Title: LOC100803974 – AB hydrolase-1 domain-containing protein, Glycine max [C6T8Y6]

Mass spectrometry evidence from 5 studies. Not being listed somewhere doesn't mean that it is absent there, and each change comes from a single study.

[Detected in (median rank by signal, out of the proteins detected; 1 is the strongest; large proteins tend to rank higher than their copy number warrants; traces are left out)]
- alternative protein food: #1200 of 4300 (1 study)
- seed: #1200 of 3500 (1 study)
- radicle: #1800 of 3100 (1 study)
- leaf: #3200 of 7200 (1 study)
- root: #3700 of 5500 (1 study)

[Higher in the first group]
- flooding (2 days) vs non-flooded, in wild type, in roots including hypocotyl of 4-day-old soybean seedlings, cultivar Enrei: 1.7x (n=3)